Title: Mus musculus F-box/LRR-repeat protein 14 (Fbxl14)

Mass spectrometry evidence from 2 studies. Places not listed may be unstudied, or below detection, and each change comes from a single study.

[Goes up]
CD3/CD28 activation for 48 h vs non-stimulated, empty vector [primary CD4+ T cells from mice transduced with an empty vector]: quantified only in Control 48 h (n=4)
APP NL-G-F knock-in vs wild type, 6 months old [CD11b-positive microglia isolated from cerebrum of mice]: 1.7x (n=3)
APP NL-G-F knock-in vs wild type, 12 months old [CD11b-positive microglia isolated from cerebrum of mice]: 2.4x (n=3)